== Neurospora crassa NCU02109, UDP-N-acetylglucosamine diphosphorylase ==

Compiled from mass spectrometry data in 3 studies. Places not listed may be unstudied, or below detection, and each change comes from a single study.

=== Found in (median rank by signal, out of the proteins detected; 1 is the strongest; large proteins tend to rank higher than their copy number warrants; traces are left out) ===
conidia: rank 240 of 3600 (1 study)
mycelium: rank 250 of 3600 (1 study)
cultured cells: rank 500 of 3200 (2 studies, 480 to 520)